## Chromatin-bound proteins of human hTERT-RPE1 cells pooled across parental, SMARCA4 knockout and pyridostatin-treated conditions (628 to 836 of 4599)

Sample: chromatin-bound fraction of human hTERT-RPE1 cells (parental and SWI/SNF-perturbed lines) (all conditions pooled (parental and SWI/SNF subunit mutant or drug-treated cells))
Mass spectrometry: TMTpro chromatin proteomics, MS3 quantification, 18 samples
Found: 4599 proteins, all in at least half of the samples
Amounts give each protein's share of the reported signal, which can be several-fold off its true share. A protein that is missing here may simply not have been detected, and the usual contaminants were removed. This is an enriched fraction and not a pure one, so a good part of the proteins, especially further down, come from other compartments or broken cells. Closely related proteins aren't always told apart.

| gene name | protein name | abundance (%) | annotated in |
| --- | --- | --- | --- |
| EIF2S2 | Eukaryotic translation initiation factor 2 subunit 2 | 0.037 | cytoplasm and cytosol |
| CDC42 | Cell division control protein 42 homolog | 0.037 | cell membrane and cytoplasm |
| RFC1 | Replication factor C subunit 1 | 0.037 | nucleus |
| UQCRFS1 | Cytochrome b-c1 complex subunit Rieske, mitochondrial | 0.037 | mitochondrion |
| MARCKS | Myristoylated alanine-rich C-kinase substrate | 0.037 | cell membrane and cytoplasm |
| IGF2BP1 | Insulin-like growth factor 2 mRNA-binding protein 1 | 0.037 | nucleus and cytoplasm |
| WDR1 | WD repeat-containing protein 1 | 0.037 | cytoplasm and cytoskeleton |
| NFRKB | Nuclear factor related to kappa-B-binding protein | 0.037 | nucleus |
| SNRNP70 | U1 small nuclear ribonucleoprotein 70 kDa | 0.037 | nucleus and nucleoplasm |
| WBP11 | WW domain-binding protein 11 | 0.037 | nucleus and cytoplasm |
| H1-1 | Histone H1.1 | 0.037 | nucleus and chromosome |
| LARP1 | La-related protein 1 | 0.037 | cytoplasm and cytoplasmic granule |
| STAU1 | Double-stranded RNA-binding protein Staufen homolog 1 | 0.037 | cytoplasm and rough endoplasmic reticulum |
| FEN1 | Flap endonuclease 1 | 0.037 | nucleus and nucleolus |
| ESF1 | ESF1 homolog | 0.037 | nucleus and nucleolus |
| NOC4L | Nucleolar complex protein 4 homolog | 0.037 | nucleus and nucleolus |
| KIF23 | Kinesin-like protein KIF23 | 0.037 | nucleus and cytoplasm |
| TUBA4A | Tubulin alpha-4A chain | 0.036 | cytoplasm and cytoskeleton |
| EEF1G | Elongation factor 1-gamma | 0.036 |  |
| UTP15 | U3 small nucleolar RNA-associated protein 15 homolog | 0.036 | nucleus and nucleolus |
| IFI16 | Gamma-interferon-inducible protein 16 | 0.036 | nucleus and cytoplasm |
| GOLGA3 | Golgin subfamily A member 3 | 0.036 | cytoplasm and Golgi |
| H2AZ1 | Histone H2A.Z | 0.036 | nucleus and chromosome |
| INTS3 | Integrator complex subunit 3 | 0.036 | nucleus and cytoplasm |
| RBM34 | RNA-binding protein 34 | 0.036 | nucleus and nucleolus |
| CPNE3 | Copine-3 | 0.036 | nucleus and cytoplasm |
| CTTN | Src substrate cortactin | 0.036 | cytoplasm and cytoskeleton |
| PNPT1 | Polyribonucleotide nucleotidyltransferase 1, mitochondrial | 0.036 | cytoplasm and mitochondrion |
| NDC1 | Nucleoporin NDC1 | 0.036 | nucleus and nuclear pore complex |
| ZMYND11 | Zinc finger MYND domain-containing protein 11 | 0.036 | nucleus and chromosome |
| TARDBP | TAR DNA-binding protein 43 | 0.036 | nucleus and cytoplasm |
| CACTIN | Splicing factor Cactin | 0.036 | nucleus and cytoplasm |
| TMEM214 | Transmembrane protein 214 | 0.036 | endoplasmic reticulum |
| NSD3 | Histone-lysine N-methyltransferase NSD3 | 0.036 | nucleus and chromosome |
| NOM1 | Nucleolar MIF4G domain-containing protein 1 | 0.036 | nucleus and nucleolus |
| INTS2 | Integrator complex subunit 2 | 0.036 | nucleus and cytoplasm |
| TCERG1 | Transcription elongation regulator 1 | 0.036 | nucleus |
| ATAD1 | Outer mitochondrial transmembrane helix translocase | 0.036 | mitochondrion and peroxisome |
| H1-10 | Histone H1.10 | 0.036 | nucleus and chromosome |
| UPF1 | Regulator of nonsense transcripts 1 | 0.036 | cytoplasm and p-body |
| ARID2 | AT-rich interactive domain-containing protein 2 | 0.036 | nucleus |
| ZNF462 | Zinc finger protein 462 | 0.036 | nucleus |
| S100A13 | Protein S100-A13 | 0.036 | cytoplasm and secreted |
| CCT6A | T-complex protein 1 subunit zeta | 0.036 | cytoplasm |
| PDIA3 | Protein disulfide-isomerase A3 | 0.036 | endoplasmic reticulum and melanosome |
| PITRM1 | Presequence protease, mitochondrial | 0.036 | mitochondrion |
| FAM120A | Constitutive coactivator of PPAR-gamma-like protein 1 | 0.036 | cytoplasm and cell membrane |
| AIFM1 | Apoptosis-inducing factor 1, mitochondrial | 0.036 | mitochondrion and cytoplasm |
| CCDC86 | Coiled-coil domain-containing protein 86 | 0.036 | nucleus and chromosome |
| SUZ12 | Polycomb protein SUZ12 | 0.036 | nucleus |
| NUP88 | Nuclear pore complex protein Nup88 | 0.035 | nucleus and nuclear pore complex |
| SRFBP1 | Serum response factor-binding protein 1 | 0.035 | cytoplasm and perinuclear region |
| MYL6 | Myosin light polypeptide 6 | 0.035 |  |
| FYTTD1 | UAP56-interacting factor | 0.035 | nucleus and nucleoplasm |
| RPA1 | Replication protein A 70 kDa DNA-binding subunit | 0.035 | nucleus and pml body |
| INTS6 | Integrator complex subunit 6 | 0.035 | nucleus and chromosome |
| OSBPL8 | Oxysterol-binding protein-related protein 8 | 0.035 | endoplasmic reticulum and nucleus |
| DYNC1LI1 | Cytoplasmic dynein 1 light intermediate chain 1 | 0.035 | cytoplasm and chromosome |
| EEF1D | Elongation factor 1-delta | 0.035 | nucleus |
| YWHAZ | 14-3-3 protein zeta/delta | 0.035 | cytoplasm and melanosome |
| RPRD2 | Regulation of nuclear pre-mRNA domain-containing protein 2 | 0.035 |  |
| RBM15B | Putative RNA-binding protein 15B | 0.035 | nucleus and nucleoplasm |
| RACGAP1 | Rac GTPase-activating protein 1 | 0.035 | nucleus and cytoplasm |
| SLC25A5 | ADP/ATP translocase 2 | 0.035 | mitochondrion and membrane |
| ITGA3 | Integrin alpha-3 | 0.035 | cell membrane and cell projection |
| DDOST | Dolichyl-diphosphooligosaccharide--protein glycosyltransferase 48 kDa subunit | 0.035 | endoplasmic reticulum |
| RPL19 | Large ribosomal subunit protein eL19 | 0.035 | cytoplasm |
| DNAJA1 | DnaJ homolog subfamily A member 1 | 0.035 | membrane and cytoplasm |
| SPECC1 | Cytospin-B | 0.035 | nucleus and membrane |
| KRI1 | Protein KRI1 homolog | 0.035 |  |
| SF3A2 | Splicing factor 3A subunit 2 | 0.035 | nucleus |
| LAMB1 | Laminin subunit beta-1 | 0.035 | secreted and extracellular space |
| PPP1R10 | Serine/threonine-protein phosphatase 1 regulatory subunit 10 | 0.035 | nucleus and chromosome |
| MGA | MAX gene-associated protein | 0.035 | nucleus |
| COPB1 | Coatomer subunit beta | 0.035 | cytoplasm and Golgi |
| CFL1 | Cofilin-1 | 0.035 | nucleus and cytoplasm |
| CHAF1A | Chromatin assembly factor 1 subunit A | 0.035 | nucleus |
| CIT | Citron Rho-interacting kinase | 0.035 | cytoplasm |
| ZC3H14 | Zinc finger CCCH domain-containing protein 14 | 0.035 | nucleus and cytoplasm |
| CEP131 | Centrosomal protein of 131 kDa | 0.035 | cytoplasm and cytoskeleton |
| MPHOSPH8 | M-phase phosphoprotein 8 | 0.035 | nucleus and chromosome |
| H2BC12 | Histone H2B type 1-K | 0.035 | nucleus and chromosome |
| TFRC | Transferrin receptor protein 1 | 0.035 | cell membrane and melanosome |
| LUC7L2 | Putative RNA-binding protein Luc7-like 2 | 0.035 | nucleus and nucleoplasm |
| NDUFS2 | NADH dehydrogenase [ubiquinone] iron-sulfur protein 2, mitochondrial | 0.034 | mitochondrion |
| RPL18 | Large ribosomal subunit protein eL18 | 0.034 | cytoplasm and cytosol |
| GNL3L | Guanine nucleotide-binding protein-like 3-like protein | 0.034 | nucleus and nucleolus |
| TAF1 | Transcription initiation factor TFIID subunit 1 | 0.034 | nucleus |
| CENPC | Centromere protein C | 0.034 | nucleus and chromosome |
| REXO4 | RNA exonuclease 4 | 0.034 | nucleus and nucleolus |
| NT5E | 5'-nucleotidase | 0.034 | cell membrane |
| LIMA1 | LIM domain and actin-binding protein 1 | 0.034 | cytoplasm and cell junction |
| HSP90AA1 | Heat shock protein HSP 90-alpha | 0.034 | nucleus and cytoplasm |
| CD109 | CD109 antigen | 0.034 | cell membrane |
| KIF14 | Kinesin-like protein KIF14 | 0.034 | nucleus and cytoplasm |
| CALR | Calreticulin | 0.034 | endoplasmic reticulum and cytoplasm |
| SRCAP | Helicase SRCAP | 0.034 | nucleus |
| SRPRA | Signal recognition particle receptor subunit alpha | 0.034 | endoplasmic reticulum |
| SLTM | SAFB-like transcription modulator | 0.034 | nucleus |
| PRDX3 | Thioredoxin-dependent peroxide reductase, mitochondrial | 0.034 | mitochondrion and cytoplasm |
| BRD3 | Bromodomain-containing protein 3 | 0.034 | nucleus and chromosome |
| PSPC1 | Paraspeckle component 1 | 0.034 | nucleus and nucleolus |
| DEK | Protein DEK | 0.034 | nucleus |
| YME1L1 | ATP-dependent zinc metalloprotease YME1L1 | 0.034 | mitochondrion |
| HDAC2 | Histone deacetylase 2 | 0.034 | nucleus and cytoplasm |
| H3-3A | Histone H3.3 | 0.034 | nucleus and chromosome |
| RPS4X | Small ribosomal subunit protein eS4, X isoform | 0.034 | cytoplasm and nucleus |
| MCU | Calcium uniporter protein, mitochondrial | 0.034 | mitochondrion |
| TAGLN | Transgelin | 0.034 | cytoplasm |
| CHCHD3 | MICOS complex subunit MIC19 | 0.034 | mitochondrion and cytoplasm |
| SFXN3 | Sideroflexin-3 | 0.033 | mitochondrion |
| NDUFB11 | NADH dehydrogenase [ubiquinone] 1 beta subcomplex subunit 11, mitochondrial | 0.033 | mitochondrion |
| DECR1 | 2,4-dienoyl-CoA reductase [(3E)-enoyl-CoA-producing], mitochondrial | 0.033 | mitochondrion |
| SEC13 | Protein SEC13 homolog | 0.033 | cytoplasmic vesicle and copii-coated vesicle membrane |
| EXOSC8 | Exosome complex component RRP43 | 0.033 | cytoplasm and nucleus |
| AGK | Acylglycerol kinase, mitochondrial | 0.033 | mitochondrion |
| AP2M1 | AP-2 complex subunit mu | 0.033 | cell membrane and membrane |
| MRPS9 | Small ribosomal subunit protein uS9m | 0.033 | mitochondrion |
| GSPT1 | Eukaryotic peptide chain release factor GTP-binding subunit ERF3A | 0.033 |  |
| AKAP8L | A-kinase anchor protein 8-like | 0.033 | nucleus and pml body |
| HNRNPUL1 | Heterogeneous nuclear ribonucleoprotein U-like protein 1 | 0.033 | nucleus |
| KIF4A | Chromosome-associated kinesin KIF4A | 0.033 | nucleus and cytoplasm |
| EZR | Ezrin | 0.033 | apical cell membrane and cell projection |
| WDR18 | WD repeat-containing protein 18 | 0.033 | nucleus and nucleolus |
| MRPS22 | Small ribosomal subunit protein mS22 | 0.033 | mitochondrion |
| STOML2 | Stomatin-like protein 2, mitochondrial | 0.033 | cell membrane and mitochondrion |
| RPL30 | Large ribosomal subunit protein eL30 | 0.033 | cytoplasm |
| MPRIP | Myosin phosphatase Rho-interacting protein | 0.033 | cytoplasm and cytoskeleton |
| EXOSC7 | Exosome complex component RRP42 | 0.033 | nucleus and nucleolus |
| ZC3H11A | Zinc finger CCCH domain-containing protein 11A | 0.033 | nucleus |
| SLC25A13 | Electrogenic aspartate/glutamate antiporter SLC25A13, mitochondrial | 0.033 | mitochondrion |
| MSI2 | RNA-binding protein Musashi homolog 2 | 0.033 | cytoplasm |
| AFG2A | ATPase family gene 2 protein homolog A | 0.033 | cytoplasm and mitochondrion |
| RBM10 | RNA-binding protein 10 | 0.033 | nucleus |
| EIF4G1 | Eukaryotic translation initiation factor 4 gamma 1 | 0.032 | cytoplasm and nucleus |
| ACTA2 | Actin, aortic smooth muscle | 0.032 | cytoplasm and cytoskeleton |
| DYNLL1 | Dynein light chain 1, cytoplasmic | 0.032 | cytoplasm and cytoskeleton |
| STXBP3 | Syntaxin-binding protein 3 | 0.032 | cytoplasm and cytosol |
| COPG1 | Coatomer subunit gamma-1 | 0.032 | cytoplasm and Golgi |
| SEPTIN9 | Septin-9 | 0.032 | cytoplasm and cytoskeleton |
| ATP8B1 | Phospholipid-transporting ATPase IC | 0.032 | cell membrane and apical cell membrane |
| RANGAP1 | Ran GTPase-activating protein 1 | 0.032 | cytoplasm and nucleus |
| RRP15 | RRP15-like protein | 0.032 |  |
| CCDC47 | PAT complex subunit CCDC47 | 0.032 | endoplasmic reticulum and rough endoplasmic reticulum membrane |
| ANXA5 | Annexin A5 | 0.032 |  |
| PAK1IP1 | p21-activated protein kinase-interacting protein 1 | 0.032 | nucleus and nucleolus |
| COPB2 | Coatomer subunit beta' | 0.032 | cytoplasm and cytosol |
| WDFY1 | WD repeat and FYVE domain-containing protein 1 | 0.032 | early endosome |
| NLE1 | Notchless protein homolog 1 | 0.032 | nucleus and nucleolus |
| ANXA11 | Annexin A11 | 0.032 | cytoplasm and melanosome |
| ERCC6L | DNA excision repair protein ERCC-6-like | 0.032 | chromosome and centromere |
| SMARCA2 | SWI/SNF-related matrix-associated actin-dependent regulator of chromatin subfamily A member 2 | 0.032 | nucleus |
| ARMCX3 | Armadillo repeat-containing X-linked protein 3 | 0.032 | mitochondrion and cytoplasm |
| FSAF1 | 40S small subunit processome assembly factor 1 | 0.032 | chromosome and nucleus |
| VWA8 | von Willebrand factor A domain-containing protein 8 | 0.032 | mitochondrion and peroxisome |
| RPS3A | Small ribosomal subunit protein eS1 | 0.032 | cytoplasm and nucleus |
| CKAP2 | Cytoskeleton-associated protein 2 | 0.032 | cytoplasm and cytoskeleton |
| CPSF4 | Cleavage and polyadenylation specificity factor subunit 4 | 0.032 | nucleus |
| POLR1G | DNA-directed RNA polymerase I subunit RPA34 | 0.032 | nucleus and nucleolus |
| EXOSC1 | Exosome complex component CSL4 | 0.032 | nucleus and nucleolus |
| MAK16 | Protein MAK16 homolog | 0.031 | nucleus and nucleolus |
| RPS23 | Small ribosomal subunit protein uS12 | 0.031 | cytoplasm and cytosol |
| TRIP4 | Activating signal cointegrator 1 | 0.031 | nucleus and cytoplasm |
| PIEZO1 | Piezo-type mechanosensitive ion channel component 1 | 0.031 | endoplasmic reticulum and cell membrane |
| SMARCD2 | SWI/SNF-related matrix-associated actin-dependent regulator of chromatin subfamily D member 2 | 0.031 | nucleus |
| RPL15 | Large ribosomal subunit protein eL15 | 0.031 | cytoplasm |
| DNMBP | Dynamin-binding protein | 0.031 | cytoplasm and Golgi |
| KNOP1 | Lysine-rich nucleolar protein 1 | 0.031 | nucleus and nucleolus |
| RBM5 | RNA-binding protein 5 | 0.031 | nucleus |
| UGP2 | UTP--glucose-1-phosphate uridylyltransferase | 0.031 | cytoplasm |
| COL12A1 | Collagen alpha-1(XII) chain | 0.031 | secreted and extracellular space |
| MSN | Moesin | 0.031 | cell membrane and cytoplasm |
| SNRPA | U1 small nuclear ribonucleoprotein A | 0.031 | nucleus |
| PRPF38B | Pre-mRNA-splicing factor 38B | 0.031 | nucleus |
| TUFM | Elongation factor Tu, mitochondrial | 0.031 | mitochondrion |
| CDK1 | Cyclin-dependent kinase 1 | 0.031 | nucleus and cytoplasm |
| PRDM16 | Histone-lysine N-methyltransferase PRDM16 | 0.031 | nucleus and cytoplasm |
| NKRF | NF-kappa-B-repressing factor | 0.031 | nucleus and nucleolus |
| BUB3 | Mitotic checkpoint protein BUB3 | 0.031 | nucleus and chromosome |
| RAI1 | Retinoic acid-induced protein 1 | 0.031 | cytoplasm and nucleus |
| RPL10 | Large ribosomal subunit protein uL16 | 0.031 | cytoplasm |
| CDCA2 | Cell division cycle-associated protein 2 | 0.031 | nucleus |
| SRP9 | Signal recognition particle 9 kDa protein | 0.03 | cytoplasm |
| BCAS2 | Pre-mRNA-splicing factor SPF27 | 0.03 | nucleus and nucleolus |
| ERAL1 | GTPase Era, mitochondrial | 0.03 | mitochondrion |
| ACTR2 | Actin-related protein 2 | 0.03 | cytoplasm and cytoskeleton |
| ZC3H13 | Zinc finger CCCH domain-containing protein 13 | 0.03 | nucleus and nucleoplasm |
| PPIF | Peptidyl-prolyl cis-trans isomerase F, mitochondrial | 0.03 | mitochondrion |
| NSMCE3 | Non-structural maintenance of chromosomes element 3 homolog | 0.03 | cytoplasm and nucleus |
| PAK2 | Serine/threonine-protein kinase PAK 2 | 0.03 | cytoplasm and nucleus |
| AATF | Protein AATF | 0.03 | nucleus and nucleolus |
| DNAJC9 | DnaJ homolog subfamily C member 9 | 0.03 | nucleus and cytoplasm |
| CLPX | ATP-dependent clpX-like chaperone, mitochondrial | 0.03 | mitochondrion |
| PDCD6IP | Programmed cell death 6-interacting protein | 0.03 | cytoplasm and cytosol |
| PSMD1 | 26S proteasome non-ATPase regulatory subunit 1 | 0.03 |  |
| CCDC9B | Coiled-coil domain-containing protein 9B | 0.03 |  |
| TAF15 | TATA-binding protein-associated factor 2N | 0.03 | nucleus and cytoplasm |
| SUV39H2 | Histone-lysine N-methyltransferase SUV39H2 | 0.03 | nucleus and chromosome |
| S100A10 | Protein S100-A10 | 0.03 |  |
| POP1 | Ribonucleases P/MRP protein subunit POP1 | 0.03 | nucleus and nucleolus |
| MRPL44 | Large ribosomal subunit protein mL44 | 0.03 | mitochondrion |
| CTCF | Transcriptional repressor CTCF | 0.03 | nucleus and nucleoplasm |
| APLP2 | Amyloid beta precursor like protein 2 | 0.03 | cell membrane and nucleus |
| KIF2A | Kinesin-like protein KIF2A | 0.03 | cytoplasm and cytoskeleton |
| STT3A | Dolichyl-diphosphooligosaccharide--protein glycosyltransferase subunit STT3A | 0.03 | endoplasmic reticulum |
| KHDRBS1 | KH domain-containing, RNA-binding, signal transduction-associated protein 1 | 0.03 | nucleus and cytoplasm |
| SMNDC1 | Survival of motor neuron-related-splicing factor 30 | 0.03 | nucleus and cajal body |
| NEPRO | Nucleolus and neural progenitor protein | 0.03 | nucleus and nucleolus |
| NMD3 | 60S ribosomal export protein NMD3 | 0.03 | cytoplasm and nucleus |